Title: Sus scrofa MBOAT2, Membrane bound O-acyltransferase domain containing 2

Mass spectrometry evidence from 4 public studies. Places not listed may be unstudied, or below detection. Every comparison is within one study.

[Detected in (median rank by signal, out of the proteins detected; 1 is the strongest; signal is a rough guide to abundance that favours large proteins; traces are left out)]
• stomach fundus — #1700 of 2400 (1 study)
• anterior pituitary cells — #3500 of 6400 (1 study)
• endometrium — #3400 of 5100 (1 study)
• pancreatic ductal organoids — #4800 of 8300 (1 study)